## Bbs4 (Bardet-Biedl syndrome 4), Rattus norvegicus

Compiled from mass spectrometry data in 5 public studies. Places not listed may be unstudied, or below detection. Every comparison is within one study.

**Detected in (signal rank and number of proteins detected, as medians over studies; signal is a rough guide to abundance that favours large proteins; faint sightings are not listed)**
• cardiomyocytes	rank 3400 of 5500 (1 study)
• glomerulus	rank 3900 of 6200 (1 study)
• kidney tubules	rank 4000 of 5900 (1 study)
• frontal cortex	rank 4500 of 6700 (1 study)
• neurointermediate lobe of pituitary	rank 4900 of 7400 (2 studies, 4800 to 5000)